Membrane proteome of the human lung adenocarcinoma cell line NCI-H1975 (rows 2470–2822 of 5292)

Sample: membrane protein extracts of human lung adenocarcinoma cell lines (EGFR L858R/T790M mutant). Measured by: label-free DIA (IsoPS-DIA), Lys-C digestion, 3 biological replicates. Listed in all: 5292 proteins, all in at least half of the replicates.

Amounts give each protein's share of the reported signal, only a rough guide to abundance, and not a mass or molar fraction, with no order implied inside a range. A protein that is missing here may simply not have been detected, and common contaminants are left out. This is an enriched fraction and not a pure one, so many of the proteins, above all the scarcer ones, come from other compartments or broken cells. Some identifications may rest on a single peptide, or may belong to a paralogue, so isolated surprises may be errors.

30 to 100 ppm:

| symbol | protein id | protein |
| --- | --- | --- |
| ACOT13 | Q9NPJ3 | Acyl-coenzyme A thioesterase 13 |
| ACP2 | P11117 | Lysosomal acid phosphatase |
| ADAM9 | Q13443 | Disintegrin and metalloproteinase domain-containing protein 9 |
| AIDA | Q96BJ3 | Axin interactor, dorsalization-associated protein |
| AIP | O00170 | AH receptor-interacting protein |
| ALG11 | Q2TAA5 | GDP-Man:Man(3)GlcNAc(2)-PP-Dol alpha-1,2-mannosyltransferase |
| ALG12 | Q9BV10 | Dol-P-Man:Man(7)GlcNAc(2)-PP-Dol alpha-1,6-mannosyltransferase |
| ANKLE2 | Q86XL3 | Ankyrin repeat and LEM domain-containing protein 2 |
| APOBEC3C | Q9NRW3 | DNA dC->dU-editing enzyme APOBEC-3C |
| ARGLU1 | Q9NWB6 | Arginine and glutamate-rich protein 1 |
| ARHGAP26 | Q9UNA1 | Rho GTPase-activating protein 26 |
| ARHGEF6 | Q15052 | Rho guanine nucleotide exchange factor 6 |
| ARMCX3 | Q9UH62 | Armadillo repeat-containing X-linked protein 3 |
| ASH2L | Q9UBL3 | Set1/Ash2 histone methyltransferase complex subunit ASH2 |
| ATP6V1B2 | P21281 | V-type proton ATPase subunit B, brain isoform |
| ATP6V1D | Q9Y5K8 | V-type proton ATPase subunit D |
| AVL9 | Q8NBF6 | Late secretory pathway protein AVL9 homolog |
| BCR | P11274 | Breakpoint cluster region protein |
| BPNT1 | O95861 | 3'(2'),5'-bisphosphate nucleotidase 1 |
| BROX | Q5VW32 | BRO1 domain-containing protein BROX |
| CAB39 | Q9Y376 | Calcium-binding protein 39 |
| CACYBP | Q9HB71 | Calcyclin-binding protein |
| CFAP20 | Q9Y6A4 | Cilia- and flagella-associated protein 20 |
| CGAS | Q8N884 | Cyclic GMP-AMP synthase |
| CHAF1B | Q13112 | Chromatin assembly factor 1 subunit B |
| CHD1L | Q86WJ1 | Chromodomain-helicase-DNA-binding protein 1-like |
| CIP2A | Q8TCG1 | Protein CIP2A |
| CLDN12 | P56749 | Claudin-12 |
| CLUH | O75153 | Clustered mitochondria protein homolog |
| COPS2 | P61201 | COP9 signalosome complex subunit 2 |
| CPSF1 | Q10570 | Cleavage and polyadenylation specificity factor subunit 1 |
| CPT2 | P23786 | Carnitine O-palmitoyltransferase 2, mitochondrial |
| CRABP2 | P29373 | Cellular retinoic acid-binding protein 2 |
| CTBP1 | Q13363 | C-terminal-binding protein 1 |
| CTPS2 | Q9NRF8 | CTP synthase 2 |
| CTR9 | Q6PD62 | RNA polymerase-associated protein CTR9 homolog |
| CUL5 | Q93034 | Cullin-5 |
| DAGLB | Q8NCG7 | Diacylglycerol lipase-beta |
| DEPDC1B | Q8WUY9 | DEP domain-containing protein 1B |
| EIF2B2 | P49770 | Translation initiation factor eIF2B subunit beta |
| ERC1 | Q8IUD2 | ELKS/Rab6-interacting/CAST family member 1 |
| EXT2 | Q93063 | Exostosin-2 |
| FAM50A | Q14320 | Protein FAM50A |
| FARP1 | Q9Y4F1 | FERM, ARHGEF and pleckstrin domain-containing protein 1 |
| FDFT1 | P37268 | Squalene synthase |
| FKBP15 | Q5T1M5 | FK506-binding protein 15 |
| FKBP3 | Q00688 | Peptidyl-prolyl cis-trans isomerase FKBP3 |
| FNDC3A | Q9Y2H6 | Fibronectin type-III domain-containing protein 3A |
| FRS2 | Q8WU20 | Fibroblast growth factor receptor substrate 2 |
| GAK | O14976 | Cyclin-G-associated kinase |
| GATD3 | P0DPI2 | Glutamine amidotransferase-like class 1 domain-containing protein 3, mitochondrial |
| GBA1 | P04062 | Lysosomal acid glucosylceramidase |
| GCSH | P23434 | Glycine cleavage system H protein, mitochondrial |
| GFPT2 | O94808 | Glutamine--fructose-6-phosphate aminotransferase [isomerizing] 2 |
| GMPPB | Q9Y5P6 | Mannose-1-phosphate guanylyltransferase catalytic subunit beta |
| GOLPH3L | Q9H4A5 | Golgi phosphoprotein 3-like |
| GPAA1 | O43292 | GPI-anchor transamidase component GPAA1 |
| GSN | P06396 | Gelsolin |
| GTF3C5 | Q9Y5Q8 | General transcription factor 3C polypeptide 5 |
| GXYLT1 | Q4G148 | Glucoside xylosyltransferase 1 |
| HCCS | P53701 | Holocytochrome c-type synthase |
| HECTD1 | Q9ULT8 | E3 ubiquitin-protein ligase HECTD1 |
| IK | Q13123 | Protein Red |
| IL7R | P16871 | Interleukin-7 receptor subunit alpha |
| INPPL1 | O15357 | Phosphatidylinositol 3,4,5-trisphosphate 5-phosphatase 2 |
| INTS11 | Q5TA45 | Integrator complex subunit 11 |
| INTS4 | Q96HW7 | Integrator complex subunit 4 |
| KDSR | Q06136 | 3-ketodihydrosphingosine reductase |
| KPNA6 | O60684 | Importin subunit alpha-7 |
| KRIT1 | O00522 | Krev interaction trapped protein 1 |
| LARP1 | Q6PKG0 | La-related protein 1 |
| LMLN | Q96KR4 | Leishmanolysin-like peptidase |
| LRRC49 | Q8IUZ0 | Leucine-rich repeat-containing protein 49 |
| MAN2B1 | O00754 | Lysosomal alpha-mannosidase |
| MAP2K2 | P36507 | Dual specificity mitogen-activated protein kinase kinase 2 |
| MBOAT1 | Q6ZNC8 | Membrane-bound glycerophospholipid O-acyltransferase 1 |
| MCCC2 | Q9HCC0 | Methylcrotonoyl-CoA carboxylase beta chain, mitochondrial |
| MCUB | Q9NWR8 | Calcium uniporter regulatory subunit MCUb, mitochondrial |
| MED24 | O75448 | Mediator of RNA polymerase II transcription subunit 24 |
| MGAT5 | Q09328 | Alpha-1,6-mannosylglycoprotein 6-beta-N-acetylglucosaminyltransferase A |
| MGRN1 | O60291 | E3 ubiquitin-protein ligase MGRN1 |
| MMUT | P22033 | Methylmalonyl-CoA mutase, mitochondrial |
| MPST | P25325 | 3-mercaptopyruvate sulfurtransferase |
| MRPS15 | P82914 | Small ribosomal subunit protein uS15m |
| MT-ATP6 | P00846 | ATP synthase F(0) complex subunit a |
| MTCH2 | Q9Y6C9 | Mitochondrial carrier homolog 2 |
| MTX1 | Q13505 | Metaxin-1 |
| MYH2 | Q9UKX2 | Myosin-2 |
| MYLK | Q15746 | Myosin light chain kinase, smooth muscle |
| NANS | Q9NR45 | N-acetylneuraminate-9-phosphate synthase |
| NDUFAF7 | Q7L592 | Protein arginine methyltransferase NDUFAF7, mitochondrial |
| NEDD4L | Q96PU5 | E3 ubiquitin-protein ligase NEDD4-like |
| NELFCD | Q8IXH7 | Negative elongation factor C/D |
| NES | P48681 | Nestin |
| NOB1 | Q9ULX3 | RNA-binding protein NOB1 |
| NUP85 | Q9BW27 | Nuclear pore complex protein Nup85 |
| NUP98 | P52948 | Nuclear pore complex protein Nup98-Nup96 |
| OLA1 | Q9NTK5 | Obg-like ATPase 1 |
| PAIP1 | Q9H074 | Polyadenylate-binding protein-interacting protein 1 |
| PAM | P19021 | Peptidyl-glycine alpha-amidating monooxygenase |
| PAM16 | Q9Y3D7 | Mitochondrial import inner membrane translocase subunit TIM16 |
| PBXIP1 | Q96AQ6 | Pre-B-cell leukemia transcription factor-interacting protein 1 |
| PGAP2 | Q9UHJ9 | Acyltransferase PGAP2 |
| PHLDB2 | Q86SQ0 | Pleckstrin homology-like domain family B member 2 |
| PHYKPL | Q8IUZ5 | 5-phosphohydroxy-L-lysine phospho-lyase |
| PIK3C3 | Q8NEB9 | Phosphatidylinositol 3-kinase catalytic subunit type 3 |
| PIK3R4 | Q99570 | Phosphoinositide 3-kinase regulatory subunit 4 |
| PKP2 | Q99959 | Plakophilin-2 |
| PLD1 | Q13393 | Phospholipase D1 |
| PLGRKT | Q9HBL7 | Plasminogen receptor (KT) |
| PLOD2 | O00469 | Procollagen-lysine,2-oxoglutarate 5-dioxygenase 2 |
| PLXNB3 | Q9ULL4 | Plexin-B3 |
| POLR1E | Q9GZS1 | DNA-directed RNA polymerase I subunit RPA49 |
| PPIG | Q13427 | Peptidyl-prolyl cis-trans isomerase G |
| PRKAR2A | P13861 | cAMP-dependent protein kinase type II-alpha regulatory subunit |
| PRPF38B | Q5VTL8 | Pre-mRNA-splicing factor 38B |
| PTCD3 | Q96EY7 | Small ribosomal subunit protein mS39 |
| PTP4A1 | Q93096 | Protein tyrosine phosphatase type IVA 1 |
| PUS7 | Q96PZ0 | Pseudouridylate synthase 7 homolog |
| PWP1 | Q13610 | Periodic tryptophan protein 1 homolog |
| RAC2 | P15153 | Ras-related C3 botulinum toxin substrate 2 |
| RIGI | O95786 | Antiviral innate immune response receptor RIG-I |
| RNPEP | Q9H4A4 | Aminopeptidase B |
| RPL37 | P61927 | Large ribosomal subunit protein eL37 |
| RRAD | P55042 | GTP-binding protein RAD |
| RRM1 | P23921 | Ribonucleoside-diphosphate reductase large subunit |
| RSPRY1 | Q96DX4 | RING finger and SPRY domain-containing protein 1 |
| S100A14 | Q9HCY8 | Protein S100-A14 |
| SAP18 | O00422 | Histone deacetylase complex subunit SAP18 |
| SCAF4 | O95104 | SR-related and CTD-associated factor 4 |
| SCYL2 | Q6P3W7 | SCY1-like protein 2 |
| SDHC | Q99643 | Succinate dehydrogenase cytochrome b560 subunit, mitochondrial |
| SEC14L2 | O76054 | SEC14-like protein 2 |
| SEC23A | Q15436 | Protein transport protein Sec23A |
| SEC61A1 | P61619 | Protein transport protein Sec61 subunit alpha isoform 1 |
| SERINC3 | Q13530 | Serine incorporator 3 |
| SETD3 | Q86TU7 | Actin-histidine N-methyltransferase |
| SLC12A4 | Q9UP95 | Solute carrier family 12 member 4 |
| SLC25A17 | O43808 | Peroxisomal membrane protein PMP34 |
| SLC27A1 | Q6PCB7 | Long-chain fatty acid transport protein 1 |
| SLC46A1 | Q96NT5 | Proton-coupled folate transporter |
| SLC7A11 | Q9UPY5 | Cystine/glutamate transporter |
| SLCO4A1 | Q96BD0 | Solute carrier organic anion transporter family member 4A1 |
| SLIRP | Q9GZT3 | SRA stem-loop-interacting RNA-binding protein, mitochondrial |
| SLMAP | Q14BN4 | Sarcolemmal membrane-associated protein |
| SMARCC1 | Q92922 | SWI/SNF complex subunit SMARCC1 |
| SMC5 | Q8IY18 | Structural maintenance of chromosomes protein 5 |
| SNU13 | P55769 | NHP2-like protein 1 |
| SRSF9 | Q13242 | Serine/arginine-rich splicing factor 9 |
| SSBP1 | Q04837 | Single-stranded DNA-binding protein, mitochondrial |
| STBD1 | O95210 | Starch-binding domain-containing protein 1 |
| TBC1D24 | Q9ULP9 | TBC1 domain family member 24 |
| THRAP3 | Q9Y2W1 | Thyroid hormone receptor-associated protein 3 |
| THUMPD1 | Q9NXG2 | THUMP domain-containing protein 1 |
| TLE1 | Q04724 | Transducin-like enhancer protein 1 |
| TMEM141 | Q96I45 | Transmembrane protein 141 |
| TMPRSS11E | Q9UL52 | Transmembrane protease serine 11E |
| TMUB2 | Q71RG4 | Transmembrane and ubiquitin-like domain-containing protein 2 |
| TP53RK | Q96S44 | EKC/KEOPS complex subunit TP53RK |
| TRIM4 | Q9C037 | E3 ubiquitin-protein ligase TRIM4 |
| TRIM59 | Q8IWR1 | Tripartite motif-containing protein 59 |
| TUSC2 | O75896 | Tumor suppressor candidate 2 |
| UBA5 | Q9GZZ9 | Ubiquitin-like modifier-activating enzyme 5 |
| USP15 | Q9Y4E8 | Ubiquitin carboxyl-terminal hydrolase 15 |
| VSNL1 | P62760 | Visinin-like protein 1 |
| VTA1 | Q9NP79 | Vacuolar protein sorting-associated protein VTA1 homolog |
| WDR4 | P57081 | tRNA (guanine-N(7)-)-methyltransferase non-catalytic subunit WDR4 |
| WIPI2 | Q9Y4P8 | WD repeat domain phosphoinositide-interacting protein 2 |
| XPO7 | Q9UIA9 | Exportin-7 |
| YTHDC2 | Q9H6S0 | 3'-5' RNA helicase YTHDC2 |
| ZDHHC20 | Q5W0Z9 | Palmitoyltransferase ZDHHC20 |
| ZMYM2 | Q9UBW7 | Zinc finger MYM-type protein 2 |

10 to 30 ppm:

| gene | accession | name |
| --- | --- | --- |
| ABHD6 | Q9BV23 | Monoacylglycerol lipase ABHD6 |
| ACAA1 | P09110 | 3-ketoacyl-CoA thiolase, peroxisomal |
| ACBD3 | Q9H3P7 | Golgi resident protein GCP60 |
| AGRN | O00468 | Agrin |
| ALDH9A1 | P49189 | 4-trimethylaminobutyraldehyde dehydrogenase |
| AMDHD2 | Q9Y303 | N-acetylglucosamine-6-phosphate deacetylase |
| ANXA13 | P27216 | Annexin A13 |
| AP1M2 | Q9Y6Q5 | AP-1 complex subunit mu-2 |
| AP3S1 | Q92572 | AP-3 complex subunit sigma-1 |
| ATP5PO | P48047 | ATP synthase peripheral stalk subunit OSCP, mitochondrial |
| ATPAF1 | Q5TC12 | ATP synthase mitochondrial F1 complex assembly factor 1 |
| ATXN2L | Q8WWM7 | Ataxin-2-like protein |
| AVEN | Q9NQS1 | Cell death regulator Aven |
| AXL | P30530 | Tyrosine-protein kinase receptor UFO |
| BAZ1A | Q9NRL2 | Bromodomain adjacent to zinc finger domain protein 1A |
| BCCIP | Q9P287 | BRCA2 and CDKN1A-interacting protein |
| C4A/C4B | P0C0L4 | Complement C4-A |
| CAPN7 | Q9Y6W3 | Calpain-7 |
| CCDC6 | Q16204 | Coiled-coil domain-containing protein 6 |
| CCNY | Q8ND76 | Cyclin-Y |
| CD40 | P25942 | Tumor necrosis factor receptor superfamily member 5 |
| CDC27 | P30260 | Cell division cycle protein 27 homolog |
| CDC42BPA | Q5VT25 | Serine/threonine-protein kinase MRCK alpha |
| CDK17 | Q00537 | Cyclin-dependent kinase 17 |
| CHD7 | Q9P2D1 | Chromodomain-helicase-DNA-binding protein 7 |
| CMIP | Q8IY22 | C-Maf-inducing protein |
| CNOT9 | Q92600 | CCR4-NOT transcription complex subunit 9 |
| COA3 | Q9Y2R0 | Cytochrome c oxidase assembly factor 3 homolog, mitochondrial |
| COG2 | Q14746 | Conserved oligomeric Golgi complex subunit 2 |
| CPSF3 | Q9UKF6 | Cleavage and polyadenylation specificity factor subunit 3 |
| CPVL | Q9H3G5 | Probable serine carboxypeptidase CPVL |
| CXorf38 | Q8TB03 | Uncharacterized protein CXorf38 |
| CYP24A1 | Q07973 | 1,25-dihydroxyvitamin D(3) 24-hydroxylase, mitochondrial |
| CYP27A1 | Q02318 | Sterol 26-hydroxylase, mitochondrial |
| DBR1 | Q9UK59 | Lariat debranching enzyme |
| DCBLD2 | Q96PD2 | Discoidin, CUB and LCCL domain-containing protein 2 |
| DDR1 | Q08345 | Epithelial discoidin domain-containing receptor 1 |
| DDX31 | Q9H8H2 | ATP-dependent DNA helicase DDX31 |
| DHRS2 | Q13268 | Dehydrogenase/reductase SDR family member 2, mitochondrial |
| DIDO1 | Q9BTC0 | Death-inducer obliterator 1 |
| DMD | P11532 | Dystrophin |
| DNMBP | Q6XZF7 | Dynamin-binding protein |
| DOCK11 | Q5JSL3 | Dedicator of cytokinesis protein 11 |
| EED | O75530 | Polycomb protein EED |
| EIF4B | P23588 | Eukaryotic translation initiation factor 4B |
| EML4 | Q9HC35 | Echinoderm microtubule-associated protein-like 4 |
| EPB41L1 | Q9H4G0 | Band 4.1-like protein 1 |
| EPS15 | P42566 | Epidermal growth factor receptor substrate 15 |
| ERCC3 | P19447 | General transcription and DNA repair factor IIH helicase/translocase subunit XPB |
| ETHE1 | O95571 | Persulfide dioxygenase ETHE1, mitochondrial |
| EVPL | Q92817 | Envoplakin |
| EXOC1 | Q9NV70 | Exocyst complex component 1 |
| FAHD1 | Q6P587 | Oxaloacetate tautomerase FAHD1, mitochondrial |
| FBXO28 | Q9NVF7 | F-box only protein 28 |
| FKBP9 | O95302 | Peptidyl-prolyl cis-trans isomerase FKBP9 |
| FMC1 | Q96HJ9 | Protein FMC1 homolog |
| FRMD6 | Q96NE9 | FERM domain-containing protein 6 |
| FZD6 | O60353 | Frizzled-6 |
| GALK1 | P51570 | Galactokinase |
| GAPVD1 | Q14C86 | GTPase-activating protein and VPS9 domain-containing protein 1 |
| GDAP1 | Q8TB36 | Ganglioside-induced differentiation-associated protein 1 |
| GDE1 | Q9NZC3 | Glycerophosphodiester phosphodiesterase 1 |
| GEMIN4 | P57678 | Gem-associated protein 4 |
| GOLGA2 | Q08379 | Golgin subfamily A member 2 |
| GOLGA7 | Q7Z5G4 | Golgin subfamily A member 7 |
| GPC4 | O75487 | Glypican-4 |
| GPX4 | P36969 | Phospholipid hydroperoxide glutathione peroxidase GPX4 |
| GRB10 | Q13322 | Growth factor receptor-bound protein 10 |
| GTF3C2 | Q8WUA4 | General transcription factor 3C polypeptide 2 |
| HEATR3 | Q7Z4Q2 | HEAT repeat-containing protein 3 |
| HERC4 | Q5GLZ8 | Probable E3 ubiquitin-protein ligase HERC4 |
| HSD17B4 | P51659 | Peroxisomal multifunctional enzyme type 2 |
| IDE | P14735 | Insulin-degrading enzyme |
| ISOC2 | Q96AB3 | Isochorismatase domain-containing protein 2 |
| IVD | P26440 | Isovaleryl-CoA dehydrogenase, mitochondrial |
| KCTD3 | Q9Y597 | BTB/POZ domain-containing protein KCTD3 |
| KDM1A | O60341 | Lysine-specific histone demethylase 1A |
| L2HGDH | Q9H9P8 | L-2-hydroxyglutarate dehydrogenase, mitochondrial |
| L3HYPDH | Q96EM0 | Trans-3-hydroxy-L-proline dehydratase |
| LGALS3BP | Q08380 | Galectin-3-binding protein |
| LGMN | Q99538 | Legumain |
| MAK16 | Q9BXY0 | Protein MAK16 homolog |
| MAN1A2 | O60476 | Mannosyl-oligosaccharide 1,2-alpha-mannosidase IB |
| MAP1LC3A | Q9H492 | Microtubule-associated protein 1 light chain 3 alpha |
| MAPK8 | P45983 | Mitogen-activated protein kinase 8 |
| MAT2A | P31153 | S-adenosylmethionine synthase isoform type-2 |
| MCCC1 | Q96RQ3 | Methylcrotonoyl-CoA carboxylase subunit alpha, mitochondrial |
| MFSD10 | Q14728 | Major facilitator superfamily domain-containing protein 10 |
| MGAT4A | Q9UM21 | Alpha-1,3-mannosyl-glycoprotein 4-beta-N-acetylglucosaminyltransferase A |
| MGLL | Q99685 | Monoglyceride lipase |
| MIPEP | Q99797 | Mitochondrial intermediate peptidase |
| MPP7 | Q5T2T1 | MAGUK p55 subfamily member 7 |
| MREG | Q8N565 | Melanoregulin |
| MTG1 | Q9BT17 | Mitochondrial ribosome-associated GTPase 1 |
| MYCBP | Q99417 | c-Myc-binding protein |
| MYH10 | P35580 | Myosin-10 |
| NAA20 | P61599 | N-alpha-acetyltransferase 20 |
| NAT14 | Q8WUY8 | Probable N-acetyltransferase 14 |
| NCAPD3 | P42695 | Condensin-2 complex subunit D3 |
| NFIC/NFIA | P08651 | Nuclear factor 1 C-type |
| NOLC1 | Q14978 | Nucleolar and coiled-body phosphoprotein 1 |
| NOM1 | Q5C9Z4 | Nucleolar MIF4G domain-containing protein 1 |
| OGFR | Q9NZT2 | Opioid growth factor receptor |
| P3H1 | Q32P28 | Prolyl 3-hydroxylase 1 |
| PALLD | Q8WX93 | Palladin |
| PALM | O75781 | Paralemmin-1 |
| PATL1 | Q86TB9 | Protein PAT1 homolog 1 |
| PEX16 | Q9Y5Y5 | Peroxisomal membrane protein PEX16 |
| PGAM2/PGAM1 | P15259 | Phosphoglycerate mutase 2 |
| PIGN | O95427 | GPI ethanolamine phosphate transferase 1 |
| PIP4K2A | P48426 | Phosphatidylinositol 5-phosphate 4-kinase type-2 alpha |
| PLEKHF2 | Q9H8W4 | Pleckstrin homology domain-containing family F member 2 |
| POLR2J/POLR2J2/POLR2J3 | P52435 | DNA-directed RNA polymerase II subunit RPB11-a |
| PPP1R7 | Q15435 | Protein phosphatase 1 regulatory subunit 7 |
| PPP6C | O00743 | Serine/threonine-protein phosphatase 6 catalytic subunit |
| PPT1 | P50897 | Palmitoyl-protein thioesterase 1 |
| PRORP | O15091 | Mitochondrial ribonuclease P catalytic subunit |
| PRSS21 | Q9Y6M0 | Testisin |
| RALBP1 | Q15311 | RalA-binding protein 1 |
| RALGAPB | Q86X10 | Ral GTPase-activating protein subunit beta |
| RAPGEF6 | Q8TEU7 | Rap guanine nucleotide exchange factor 6 |
| RBM8A | Q9Y5S9 | RNA-binding protein 8A |
| RELL1 | Q8IUW5 | RELT-like protein 1 |
| REXO4 | Q9GZR2 | RNA exonuclease 4 |
| RFPL4AL1 | F8VTS6 | Ret finger protein-like 4A-like protein 1 |
| RIPK1 | Q13546 | Receptor-interacting serine/threonine-protein kinase 1 |
| RPS6KA1 | Q15418 | Ribosomal protein S6 kinase alpha-1 |
| RRN3 | Q9NYV6 | RNA polymerase I-specific transcription initiation factor RRN3 |
| SARS1 | P49591 | Serine--tRNA ligase, cytoplasmic |
| SCAF1 | Q9H7N4 | Splicing factor, arginine/serine-rich 19 |
| SCAP | Q12770 | Sterol regulatory element-binding protein cleavage-activating protein |
| SDHA | P31040 | Succinate dehydrogenase [ubiquinone] flavoprotein subunit, mitochondrial |
| SDK1 | Q7Z5N4 | Protein sidekick-1 |
| SDSL | Q96GA7 | Serine dehydratase-like |
| SEMA3A | Q14563 | Semaphorin-3A |
| SERPINE1 | P05121 | Plasminogen activator inhibitor 1 |
| SFXN4 | Q6P4A7 | Sideroflexin-4 |
| SGPP1 | Q9BX95 | Sphingosine-1-phosphate phosphatase 1 |
| SH3KBP1 | Q96B97 | SH3 domain-containing kinase-binding protein 1 |
| SIGIRR | Q6IA17 | Single Ig IL-1-related receptor |
| SIN3B | O75182 | Paired amphipathic helix protein Sin3b |
| SLC25A40 | Q8TBP6 | Mitochondrial glutathione transporter SLC25A40 |
| SLC30A9 | Q6PML9 | Proton-coupled zinc antiporter SLC30A9, mitochondrial |
| SLC35B3 | Q9H1N7 | Adenosine 3'-phospho 5'-phosphosulfate transporter 2 |
| SLC39A7 | Q92504 | Zinc transporter SLC39A7 |
| SMIM15 | Q7Z3B0 | Small integral membrane protein 15 |
| SMIM20 | Q8N5G0 | Small integral membrane protein 20 |
| SNAP29 | O95721 | Synaptosomal-associated protein 29 |
| SNX14 | Q9Y5W7 | Sorting nexin-14 |
| SNX2 | O60749 | Sorting nexin-2 |
| SNX9 | Q9Y5X1 | Sorting nexin-9 |
| SPTLC3 | Q9NUV7 | Serine palmitoyltransferase 3 |
| ST14 | Q9Y5Y6 | Suppressor of tumorigenicity 14 protein |
| STAT6 | P42226 | Signal transducer and activator of transcription 6 |
| STRBP | Q96SI9 | Spermatid perinuclear RNA-binding protein |
| STX10 | O60499 | Syntaxin-10 |
| STX16 | O14662 | Syntaxin-16 |
| STXBP5 | Q5T5C0 | Syntaxin-binding protein 5 |
| SYNE2 | Q8WXH0 | Nesprin-2 |
| TAX1BP3 | O14907 | Tax1-binding protein 3 |
| TMEM134 | Q9H6X4 | Transmembrane protein 134 |
| TMEM223 | A0PJW6 | Transmembrane protein 223 |
| TMEM63C | Q9P1W3 | Osmosensitive cation channel TMEM63C |
| TMEM87B | Q96K49 | Transmembrane protein 87B |
| TMF1 | P82094 | TATA element modulatory factor |
| TNPO3 | Q9Y5L0 | Transportin-3 |
| TOMM7 | Q9P0U1 | Mitochondrial import receptor subunit TOM7 homolog |
| TWF2 | Q6IBS0 | Twinfilin-2 |
| UBE4A | Q14139 | Ubiquitin conjugation factor E4 A |
| UBE4B | O95155 | Ubiquitin conjugation factor E4 B |
| UCHL1 | P09936 | Ubiquitin carboxyl-terminal hydrolase isozyme L1 |
| UPF2 | Q9HAU5 | Regulator of nonsense transcripts 2 |
| USP39 | Q53GS9 | Ubiquitin carboxyl-terminal hydrolase 39 |
| UTP6 | Q9NYH9 | U3 small nucleolar RNA-associated protein 6 homolog |
| VKORC1L1 | Q8N0U8 | Vitamin K epoxide reductase complex subunit 1-like protein 1 |
| VPS13A | Q96RL7 | Intermembrane lipid transfer protein VPS13A |
| VWA8 | A3KMH1 | von Willebrand factor A domain-containing protein 8 |
| XPO4 | Q9C0E2 | Exportin-4 |
| XPO5 | Q9HAV4 | Exportin-5 |
| ZC3HAV1 | Q7Z2W4 | Zinc finger CCCH-type antiviral protein 1 |
| ZYX | Q15942 | Zyxin |